# Nuclear fraction proteome of embryonic mouse neural stem cells (1 to 231 of 8326)

Embryonic day 12 mouse neural stem cells were fractionated and the nuclear fraction analysed by label-free data-independent mass spectrometry. The study set out to catalogue nuclear proteins in neural stem cells, with particular interest in cytoskeletal and microtubule-binding proteins that may act in the nucleus.

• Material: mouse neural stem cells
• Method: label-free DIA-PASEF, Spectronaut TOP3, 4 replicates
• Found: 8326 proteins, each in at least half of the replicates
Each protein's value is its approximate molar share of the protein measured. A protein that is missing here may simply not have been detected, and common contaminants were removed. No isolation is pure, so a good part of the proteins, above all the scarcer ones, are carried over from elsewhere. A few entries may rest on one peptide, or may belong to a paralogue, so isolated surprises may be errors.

Histone H1.5 (H1-5): 15000 ppm, usual location: nucleus and chromosome; Histone H4 (H4c1): 13000 ppm, usual location: nucleus and chromosome; Heterogeneous nuclear ribonucleoprotein K (Hnrnpk): 11000 ppm, usual location: cytoplasm and nucleus; Heterogeneous nuclear ribonucleoproteins C1/C2 (Hnrnpc): 9300 ppm, usual location: nucleus; Heterogeneous nuclear ribonucleoprotein U (Hnrnpu): 8000 ppm, usual location: nucleus and chromosome; Heterogeneous nuclear ribonucleoprotein A1 (Hnrnpa1): 7300 ppm, usual location: nucleus and cytoplasm; Heterogeneous nuclear ribonucleoproteins A2/B1 (Hnrnpa2b1): 6400 ppm, usual location: nucleus and nucleoplasm; Heterogeneous nuclear ribonucleoprotein A3 (Hnrnpa3): 6300 ppm, usual location: nucleus; Splicing factor, proline- and glutamine-rich (Sfpq): 6300 ppm, usual location: nucleus and cytoplasm; TAR DNA-binding protein 43 (Tardbp): 6000 ppm, usual location: nucleus and cytoplasm; Probable ATP-dependent RNA helicase DDX5 (Ddx5): 5800 ppm, usual location: nucleus and nucleolus; Histone H1.2 (H1-2): 5700 ppm, usual location: nucleus and chromosome; Heterogeneous nuclear ribonucleoprotein D0 (Hnrnpd): 5100 ppm, usual location: nucleus and cytoplasm; T-complex protein 1 subunit theta (Cct8): 5100 ppm, usual location: cytoplasm and cytoskeleton; Heterogeneous nuclear ribonucleoprotein M (Hnrnpm): 4700 ppm, usual location: nucleus; Myristoylated alanine-rich C-kinase substrate (Marcks): 4500 ppm, usual location: cell membrane and cytoplasm; Histone H1.4 (H1-4): 4500 ppm, usual location: nucleus and chromosome; Heterogeneous nuclear ribonucleoprotein A0 (Hnrnpa0): 4400 ppm, usual location: nucleus; Serine/arginine-rich splicing factor 7 (Srsf7): 4400 ppm, usual location: nucleus and cytoplasm; Histone H1.1 (H1-1): 4300 ppm, usual location: nucleus and chromosome; Histone H1.3 (H1-3): 4300 ppm, usual location: nucleus and chromosome; RNA-binding protein Raly (Raly): 4100 ppm, usual location: nucleus.
Nucleophosmin (Npm1): 4000 ppm, usual location: nucleus and nucleolus; ELAV-like protein 1 (Elavl1): 3800 ppm, usual location: cytoplasm and nucleus; T-complex protein 1 subunit gamma (Cct3): 3800 ppm, usual location: cytoplasm; Transcription intermediary factor 1-beta (Trim28): 3700 ppm, usual location: nucleus; T-complex protein 1 subunit delta (Cct4): 3600 ppm, usual location: cytoplasm and melanosome; Poly(rC)-binding protein 2 (Pcbp2): 3600 ppm, usual location: nucleus and cytoplasm; Polypyrimidine tract-binding protein 2 (Ptbp2): 3600 ppm, usual location: nucleus; Lamin-B1 (Lmnb1): 3500 ppm, usual location: nucleus; KH domain-containing, RNA-binding, signal transduction-associated protein 1 (Khdrbs1): 3500 ppm, usual location: nucleus and cytoplasm; rRNA 2'-O-methyltransferase fibrillarin (Fbl): 3400 ppm, usual location: nucleus and nucleolus; ATP-dependent RNA helicase A (Dhx9): 3300 ppm, usual location: nucleus and nucleoplasm; ATP synthase F(1) complex subunit alpha, mitochondrial (Atp5f1a): 3300 ppm, usual location: mitochondrion and cell membrane; Heterogeneous nuclear ribonucleoprotein H (Hnrnph1): 3300 ppm, usual location: nucleus and nucleoplasm; Poly(rC)-binding protein 1 (Pcbp1): 3100 ppm, usual location: nucleus and cytoplasm; Spliceosome RNA helicase Ddx39b (Ddx39b): 3000 ppm, usual location: nucleus and cytoplasm; Heterogeneous nuclear ribonucleoprotein L (Hnrnpl): 2800 ppm, usual location: nucleus and nucleoplasm; Far upstream element-binding protein 1 (Fubp1): 2800 ppm, usual location: nucleus; Probable ATP-dependent RNA helicase DDX17 (Ddx17): 2700 ppm, usual location: nucleus and nucleolus; Splicing factor U2AF 65 kDa subunit (U2af2): 2700 ppm, usual location: nucleus; Vimentin (Vim): 2700 ppm, usual location: cytoplasm and cytoskeleton; Peripherin (Prph): 2700 ppm, usual location: cytoplasm and cytoskeleton; DNA topoisomerase 1 (Top1): 2600 ppm, usual location: nucleus and nucleolus.
SAP domain-containing ribonucleoprotein (Sarnp): 2600 ppm, usual location: nucleus; T-complex protein 1 subunit alpha (Tcp1): 2600 ppm, usual location: cytoplasm and cytosol; Elongation factor 1-alpha 1 (Eef1a1): 2500 ppm, usual location: cytoplasm and nucleus; Histone-binding protein RBBP4 (Rbbp4): 2500 ppm, usual location: nucleus and chromosome; T-complex protein 1 subunit beta (Cct2): 2500 ppm, usual location: cytoplasm; RNA-binding protein FUS (Fus): 2500 ppm, usual location: nucleus; Non-POU domain-containing octamer-binding protein (Nono): 2500 ppm, usual location: nucleus and nucleolus; Nucleolar RNA helicase 2 (Ddx21): 2500 ppm, usual location: nucleus and nucleolus; Serine/arginine-rich splicing factor 1 (Srsf1): 2500 ppm, usual location: cytoplasm and nucleus; High mobility group protein B3 (Hmgb3): 2400 ppm, usual location: nucleus and chromosome; GTP-binding nuclear protein Ran, testis-specific isoform (Rasl2-9): 2400 ppm, usual location: nucleus; Protein RCC2 (Rcc2): 2400 ppm, usual location: nucleus and nucleolus; Peptidyl-prolyl cis-trans isomerase B (Ppib): 2400 ppm, usual location: endoplasmic reticulum and melanosome; Chromodomain-helicase-DNA-binding protein 4 (Chd4): 2400 ppm, usual location: nucleus and cytoplasm; Heterogeneous nuclear ribonucleoprotein A/B (Hnrnpab): 2300 ppm, usual location: nucleus and cytoplasm; U1 small nuclear ribonucleoprotein A (Snrpa): 2300 ppm, usual location: nucleus; FACT complex subunit SPT16 (Supt16h): 2300 ppm, usual location: nucleus and chromosome; Arf-GAP with SH3 domain, ANK repeat and PH domain-containing protein 2 (Asap2): 2300 ppm, usual location: cytoplasm and Golgi; Myb-binding protein 1A (Mybbp1a): 2200 ppm, usual location: nucleus and nucleolus; Heterogeneous nuclear ribonucleoprotein Q (Syncrip): 2200 ppm, usual location: nucleus and nucleoplasm; Pre-mRNA-processing factor 19 (Prpf19): 2200 ppm, usual location: nucleus and nucleoplasm; Nucleolin (Ncl): 2200 ppm, usual location: nucleus and nucleolus.
Protein disulfide-isomerase A3 (Pdia3): 2200 ppm, usual location: endoplasmic reticulum and melanosome; Polypyrimidine tract-binding protein 1 (Ptbp1): 2100 ppm, usual location: nucleus; U1 small nuclear ribonucleoprotein 70 kDa (Snrnp70): 2100 ppm, usual location: nucleus and nucleoplasm; ADP/ATP translocase 2 (Slc25a5): 2100 ppm, usual location: mitochondrion and membrane; ATP synthase F(1) complex catalytic subunit beta, mitochondrial (Atp5f1b): 2100 ppm, usual location: mitochondrion; Tubulin beta-4B chain (Tubb4b): 2000 ppm, usual location: cytoplasm and cytoskeleton; Eukaryotic initiation factor 4A-III (Eif4a3): 2000 ppm, usual location: nucleus and cytoplasm; Far upstream element-binding protein 2 (Khsrp): 2000 ppm, usual location: nucleus and cytoplasm; Histone H2A type 2-B (H2ac21): 2000 ppm, usual location: nucleus and chromosome; Nucleolar and coiled-body phosphoprotein 1 (Nolc1): 2000 ppm, usual location: nucleus and nucleolus; Matrin-3 (Matr3): 2000 ppm, usual location: nucleus; Apoptosis inhibitor 5 (Api5): 1900 ppm, usual location: nucleus and cytoplasm; U5 small nuclear ribonucleoprotein 200 kDa helicase (Snrnp200): 1900 ppm, usual location: nucleus; Importin subunit beta-1 (Kpnb1): 1900 ppm, usual location: cytoplasm and nucleus; Non-histone chromosomal protein HMG-17 (Hmgn2): 1900 ppm, usual location: nucleus and cytoplasm; Interleukin enhancer-binding factor 2 (Ilf2): 1900 ppm, usual location: nucleus and nucleolus; DNA topoisomerase 2-beta (Top2b): 1900 ppm, usual location: nucleus and nucleolus; Lamina-associated polypeptide 2, isoforms beta/delta/epsilon/gamma (Tmpo): 1800 ppm, usual location: nucleus and chromosome; Transformer-2 protein homolog beta (Tra2b): 1800 ppm, usual location: nucleus; Nucleolar protein 56 (Nop56): 1800 ppm, usual location: nucleus and nucleolus; Small ribosomal subunit protein eS7 (Rps7): 1800 ppm, usual location: cytoplasm and cytoskeleton; Histone H2AX (H2ax): 1800 ppm, usual location: nucleus and chromosome.
T-complex protein 1 subunit eta (Cct7): 1800 ppm, usual location: cytoplasm; 60 kDa heat shock protein, mitochondrial (Hspd1): 1700 ppm, usual location: mitochondrion; DNA (cytosine-5)-methyltransferase 1 (Dnmt1): 1700 ppm, usual location: nucleus and cytoplasm; Large ribosomal subunit protein eL38 (Rpl38): 1700 ppm, usual location: cytoplasm; Beta-actin-like protein 2 (Actbl2): 1700 ppm, usual location: cytoplasm and cytoskeleton; FACT complex subunit SSRP1 (Ssrp1): 1700 ppm, usual location: nucleus and chromosome; Heat shock cognate 71 kDa protein (Hspa8): 1700 ppm, usual location: cytoplasm and melanosome; Scaffold attachment factor B1 (Safb): 1700 ppm, usual location: nucleus; DNA topoisomerase 2-alpha (Top2a): 1700 ppm, usual location: cytoplasm and nucleus; Endoplasmic reticulum chaperone BiP (Hspa5): 1700 ppm, usual location: endoplasmic reticulum and melanosome; Heterogeneous nuclear ribonucleoprotein D-like (Hnrnpdl): 1700 ppm, usual location: nucleus and cytoplasm; Tubulin beta-5 chain (Tubb5): 1700 ppm, usual location: cytoplasm and cytoskeleton; ATP-dependent RNA helicase DHX15 (Dhx15): 1700 ppm, usual location: nucleus and nucleolus; Actin, cytoplasmic 1 (Actb): 1600 ppm, usual location: cytoplasm and cytoskeleton; Myelin expression factor 2 (Myef2): 1600 ppm, usual location: nucleus; Leucine-rich repeat-containing protein 59 (Lrrc59): 1600 ppm, usual location: microsome membrane and endoplasmic reticulum; RuvB-like 1 (Ruvbl1): 1600 ppm, usual location: nucleus and nucleoplasm; Heterogeneous nuclear ribonucleoprotein U-like protein 2 (Hnrnpul2): 1600 ppm, usual location: nucleus; Small ribosomal subunit protein uS3 (Rps3): 1600 ppm, usual location: cytoplasm and nucleus; Chromobox protein homolog 3 (Cbx3): 1600 ppm, usual location: nucleus; Poly [ADP-ribose] polymerase 1 (Parp1): 1600 ppm, usual location: chromosome and nucleus; Elongation factor 1-gamma (Eef1g): 1600 ppm.
SWI/SNF-related matrix-associated actin-dependent regulator of chromatin subfamily A member 4 (Smarca4): 1500 ppm, usual location: nucleus; Small nuclear ribonucleoprotein Sm D2 (Snrpd2): 1500 ppm, usual location: cytoplasm and cytosol; Splicing factor 3B subunit 3 (Sf3b3): 1500 ppm, usual location: nucleus; Cell division cycle 5-like protein (Cdc5l): 1500 ppm, usual location: nucleus and cytoplasm; RuvB-like 2 (Ruvbl2): 1500 ppm, usual location: nucleus and nucleoplasm; Core histone macro-H2A.1 (Macroh2a1): 1500 ppm, usual location: nucleus and chromosome; Enhancer of rudimentary homolog (Erh): 1500 ppm, usual location: nucleus; T-complex protein 1 subunit epsilon (Cct5): 1500 ppm, usual location: cytoplasm and cytoskeleton; Polyadenylate-binding protein 1 (Pabpc1): 1400 ppm, usual location: cytoplasm and stress granule; Interleukin enhancer-binding factor 3 (Ilf3): 1400 ppm, usual location: nucleus and nucleolus; Protein DEK (Dek): 1400 ppm, usual location: nucleus; T-complex protein 1 subunit zeta (Cct6a): 1400 ppm, usual location: cytoplasm; Polyadenylate-binding protein 2 (Pabpn1): 1400 ppm, usual location: cytoplasm and nucleus; MARCKS-related protein (Marcksl1): 1400 ppm, usual location: cytoplasm and cytoskeleton; Pre-mRNA-processing-splicing factor 8 (Prpf8): 1400 ppm, usual location: nucleus; Serine hydroxymethyltransferase, mitochondrial (Shmt2): 1400 ppm, usual location: mitochondrion and cytoplasm; Serine/arginine-rich splicing factor 3 (Srsf3): 1400 ppm, usual location: nucleus and cytoplasm; Prohibitin 1 (Phb1): 1300 ppm, usual location: mitochondrion and nucleus; Tubulin beta-2B chain (Tubb2b): 1300 ppm, usual location: cytoplasm and cytoskeleton; General transcription factor II-I (Gtf2i): 1300 ppm, usual location: cytoplasm and nucleus; U2 small nuclear ribonucleoprotein A' (Snrpa1): 1300 ppm, usual location: nucleus; Protein disulfide-isomerase A6 (Pdia6): 1300 ppm, usual location: endoplasmic reticulum and cell membrane.
Elongation factor 1-delta (Eef1d): 1300 ppm, usual location: nucleus; Metastasis-associated protein MTA2 (Mta2): 1300 ppm, usual location: nucleus; Chromobox protein homolog 5 (Cbx5): 1300 ppm, usual location: nucleus and chromosome; Heterochromatin protein 1-binding protein 3 (Hp1bp3): 1300 ppm, usual location: nucleus and chromosome; THO complex subunit 4 (Alyref): 1300 ppm, usual location: nucleus and cytoplasm; GTP-binding nuclear protein Ran (Ran): 1300 ppm, usual location: nucleus and cytoplasm; Malate dehydrogenase, mitochondrial (Mdh2): 1300 ppm, usual location: mitochondrion; Heterogeneous nuclear ribonucleoprotein F (Hnrnpf): 1300 ppm, usual location: nucleus and nucleoplasm; Actin, cytoplasmic 2 (Actg1): 1200 ppm, usual location: cytoplasm and cytoskeleton; High mobility group protein B2 (Hmgb2): 1200 ppm, usual location: nucleus and chromosome; 116 kDa U5 small nuclear ribonucleoprotein component (Eftud2): 1200 ppm, usual location: nucleus; Serpin H1 (Serpinh1): 1200 ppm, usual location: endoplasmic reticulum; Small nuclear ribonucleoprotein E (Snrpe): 1200 ppm, usual location: cytoplasm and cytosol; Ran GTPase-activating protein 1 (Rangap1): 1200 ppm, usual location: cytoplasm and nucleus; High mobility group protein HMGI-C (Hmga2): 1200 ppm, usual location: nucleus; RNA-binding protein 8A (Rbm8a): 1200 ppm, usual location: nucleus and cytoplasm; High mobility group protein B1 (Hmgb1): 1200 ppm, usual location: nucleus and cytoplasm; Small ribosomal subunit protein eS25 (Rps25): 1100 ppm, usual location: cytoplasm; Endoplasmin (Hsp90b1): 1100 ppm, usual location: endoplasmic reticulum and sarcoplasmic reticulum lumen; Nucleolar protein 58 (Nop58): 1100 ppm, usual location: nucleus and nucleolus; SWI/SNF-related matrix-associated actin-dependent regulator of chromatin subfamily A member 5 (Smarca5): 1100 ppm, usual location: nucleus and chromosome; Small ribosomal subunit protein uS15 (Rps13): 1100 ppm, usual location: cytoplasm and nucleus.
Desmin (Des): 1100 ppm, usual location: cytoplasm and myofibril; RNA-binding protein 39 (Rbm39): 1100 ppm, usual location: nucleus; Splicing factor 3B subunit 1 (Sf3b1): 1100 ppm, usual location: nucleus; NHP2-like protein 1 (Snu13): 1100 ppm, usual location: nucleus and nucleolus; Serine/arginine-rich splicing factor 10 (Srsf10): 1100 ppm, usual location: nucleus; Transmembrane protease serine 13 (Tmprss13): 1100 ppm, usual location: cell membrane and secreted; Serine/arginine-rich splicing factor 6 (Srsf6): 1100 ppm, usual location: nucleus; Heat shock protein HSP 90-beta (Hsp90ab1): 1100 ppm, usual location: cytoplasm and melanosome; Nuclear pore complex protein Nup93 (Nup93): 1100 ppm, usual location: nucleus and nuclear pore complex; SNW domain-containing protein 1 (Snw1): 1100 ppm, usual location: nucleus; High mobility group protein HMG-I/HMG-Y (Hmga1): 1100 ppm, usual location: nucleus and chromosome; KH domain-containing RNA-binding protein QKI (Qki): 1000 ppm, usual location: cytoplasm and nucleus; Mitotic checkpoint protein BUB3 (Bub3): 1000 ppm, usual location: nucleus and chromosome; Brain acid soluble protein 1 (Basp1): 1000 ppm, usual location: cell membrane and cell projection; Importin subunit alpha-1 (Kpna2): 1000 ppm, usual location: cytoplasm and nucleus; ATP-dependent RNA helicase DDX39A (Ddx39a): 1000 ppm, usual location: nucleus and cytoplasm; Cleavage and polyadenylation specificity factor subunit 5 (Nudt21): 1000 ppm, usual location: nucleus and cytoplasm; Apoptotic chromatin condensation inducer in the nucleus (Acin1): 1000 ppm, usual location: nucleus and nucleoplasm; Small ribosomal subunit protein eS19 (Rps19): 1000 ppm, usual location: cytoplasm and nucleus; Large ribosomal subunit protein eL18 (Rpl18): 1000 ppm, usual location: cytoplasm and cytosol; Metastasis-associated protein MTA1 (Mta1): 1000 ppm, usual location: nucleus and cytoplasm; CD9 antigen (Cd9): 1000 ppm, usual location: cell membrane and membrane.
Structural maintenance of chromosomes protein 1A (Smc1a): 1000 ppm, usual location: nucleus and chromosome; PC4 and SFRS1-interacting protein (Psip1): 1000 ppm, usual location: nucleus; Large ribosomal subunit protein uL23 (Rpl23a): 990 ppm, usual location: cytoplasm and nucleus; Arginine and glutamate-rich protein 1 (Arglu1): 980 ppm, usual location: nucleus and chromosome; Dynein light chain 1, cytoplasmic (Dynll1): 980 ppm, usual location: cytoplasm and cytoskeleton; 28S rRNA (cytosine-C(5))-methyltransferase (Nop2): 970 ppm, usual location: nucleus and nucleolus; Cell division cycle and apoptosis regulator protein 1 (Ccar1): 960 ppm, usual location: cytoplasm and perinuclear region; Core histone macro-H2A.2 (Macroh2a2): 940 ppm, usual location: nucleus and chromosome; Catenin alpha-1 (Ctnna1): 930 ppm, usual location: cytoplasm and cytoskeleton; Splicing factor 3A subunit 3 (Sf3a3): 920 ppm, usual location: nucleus; Citrate synthase, mitochondrial (Cs): 920 ppm, usual location: mitochondrion; Paraspeckle component 1 (Pspc1): 910 ppm, usual location: nucleus and nucleolus; Small ribosomal subunit protein uS13 (Rps18): 910 ppm, usual location: cytoplasm; Large ribosomal subunit protein uL4 (Rpl4): 900 ppm, usual location: cytoplasm; Protein disulfide-isomerase (P4hb): 900 ppm, usual location: endoplasmic reticulum and melanosome; Histone deacetylase 2 (Hdac2): 900 ppm, usual location: nucleus and cytoplasm; Proliferating cell nuclear antigen (Pcna): 900 ppm, usual location: nucleus; Thyroid hormone receptor-associated protein 3 (Thrap3): 900 ppm, usual location: nucleus and nucleoplasm; Host cell factor 1 (Hcfc1): 890 ppm, usual location: nucleus and cytoplasm; Large ribosomal subunit protein eL6 (Rpl6): 890 ppm, usual location: cytoplasm and cytosol; Tubulin alpha-8 chain (Tuba8): 890 ppm, usual location: cytoplasm and cytoskeleton; Lupus La protein homolog (Ssb): 880 ppm, usual location: nucleus.
Drebrin (Dbn1): 880 ppm, usual location: cytoplasm and cell projection; Prohibitin-2 (Phb2): 880 ppm, usual location: mitochondrion and cytoplasm; Glypican-4 (Gpc4): 870 ppm, usual location: cell membrane and secreted; H/ACA ribonucleoprotein complex subunit 1 (Gar1): 870 ppm, usual location: nucleus and nucleolus; TP53-binding protein 1 (Tp53bp1): 870 ppm, usual location: nucleus and chromosome; Histone H1.0 (H1-0): 870 ppm, usual location: nucleus and chromosome; Solute carrier family 25 member 3 (Slc25a3): 860 ppm, usual location: mitochondrion; Serine/threonine-protein kinase VRK1 (Vrk1): 860 ppm, usual location: nucleus and cytoplasm; BUB3-interacting and GLEBS motif-containing protein ZNF207 (Znf207): 860 ppm, usual location: nucleus and chromosome; Flap endonuclease 1 (Fen1): 850 ppm, usual location: nucleus and nucleolus; SWI/SNF-related matrix-associated actin-dependent regulator of chromatin subfamily B member 1 (Smarcb1): 840 ppm, usual location: nucleus; U5 small nuclear ribonucleoprotein 40 kDa protein (Snrnp40): 840 ppm, usual location: nucleus; Nuclear mitotic apparatus protein 1 (Numa1): 830 ppm, usual location: nucleus and nucleoplasm; ADP/ATP translocase 1 (Slc25a4): 830 ppm, usual location: mitochondrion and membrane; Large ribosomal subunit protein uL30 (Rpl7): 830 ppm, usual location: cytoplasm; RNA-binding protein 25 (Rbm25): 830 ppm, usual location: nucleus and cytoplasm; Neuronal migration protein doublecortin (Dcx): 830 ppm, usual location: cytoplasm and cell projection; Structural maintenance of chromosomes protein 3 (Smc3): 820 ppm, usual location: nucleus and chromosome; Cell cycle and apoptosis regulator protein 2 (Ccar2): 820 ppm, usual location: nucleus and cytoplasm; Luc7-like protein 3 (Luc7l3): 810 ppm, usual location: nucleus; 14-3-3 protein zeta/delta (Ywhaz): 810 ppm, usual location: cytoplasm and melanosome; Elongation factor 1-beta (Eef1b): 810 ppm.
Small ribosomal subunit protein uS11 (Rps14): 800 ppm, usual location: cytoplasm and nucleus; Small ribosomal subunit protein uS5 (Rps2): 790 ppm, usual location: cytoplasm and nucleus; RNA-binding protein 14 (Rbm14): 790 ppm, usual location: nucleus and nucleolus; Ribosomal L1 domain-containing protein 1 (Rsl1d1): 790 ppm, usual location: nucleus and nucleolus; Microtubule-associated protein 1B (Map1b): 790 ppm, usual location: cytoplasm and cytoskeleton; Bcl-2-associated transcription factor 1 (Bclaf1): 780 ppm, usual location: cytoplasm and nucleus; Transformer-2 protein homolog alpha (Tra2a): 770 ppm, usual location: nucleus; Serrate RNA effector molecule homolog (Srrt): 770 ppm, usual location: nucleus and nucleoplasm; Large ribosomal subunit protein eL13 (Rpl13): 770 ppm, usual location: cytoplasm; Small ribosomal subunit protein eS8 (Rps8): 770 ppm, usual location: cytoplasm and membrane; Plexin-A1 (Plxna1): 770 ppm, usual location: cell membrane.

Linker histones, histone H4, heterogeneous nuclear ribonucleoproteins and splicing factors such as Sfpq, Tardbp and Ddx5 dominate, as expected of nuclei. Subunits of the cytosolic CCT chaperonin, ATP synthase subunit alpha and the intermediate filament proteins vimentin and peripherin are also abundant, so the fraction carries some cytoplasmic material.